# Macaca fascicularis Tetraspanin (TSPAN7) [A0A2K5W608]

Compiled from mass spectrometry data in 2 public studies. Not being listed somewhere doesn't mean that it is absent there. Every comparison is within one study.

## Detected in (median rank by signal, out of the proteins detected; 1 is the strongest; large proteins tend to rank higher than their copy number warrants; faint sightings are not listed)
  cerebral cortex: rank 640 of 5300 (1 study)
  spinal cord: rank 2300 of 5200 (1 study)

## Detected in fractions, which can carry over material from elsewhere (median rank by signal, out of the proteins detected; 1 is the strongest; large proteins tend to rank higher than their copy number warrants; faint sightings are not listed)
  cerebral cortex, synaptosomes: rank 1500 of 7900 (1 study)